Rat inner medullary collecting duct phosphosites after 1 minute of desmopressin versus vehicle

Inner medullary collecting duct segments isolated from male rat kidneys were exposed to the V2 vasopressin receptor agonist desmopressin (dDAVP, 1 nM) or vehicle for 1 minute. The V2 receptor couples to Gs, so dDAVP raises cAMP and activates protein kinase A, which regulates water and urea transport in these cells. Phosphopeptides were enriched and compared by isobaric-tag quantification.

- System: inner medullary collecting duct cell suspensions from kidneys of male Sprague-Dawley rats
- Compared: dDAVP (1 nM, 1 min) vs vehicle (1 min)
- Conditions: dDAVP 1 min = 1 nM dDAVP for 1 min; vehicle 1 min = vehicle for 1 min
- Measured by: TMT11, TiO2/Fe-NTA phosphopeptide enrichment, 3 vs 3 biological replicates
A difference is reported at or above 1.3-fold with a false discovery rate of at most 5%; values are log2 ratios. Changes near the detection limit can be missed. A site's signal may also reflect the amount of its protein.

Of 9984 phosphorylation sites compared, 1 was higher and none lower in “dDAVP 1 min” than in “vehicle 1 min”.

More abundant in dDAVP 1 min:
Slc14a2 S918 [Q62668]: +1.0.

Within one minute the clearest change is increased phosphorylation of the urea transporter UT-A (Slc14a2), which vasopressin activates in the inner medullary collecting duct to promote urea reabsorption.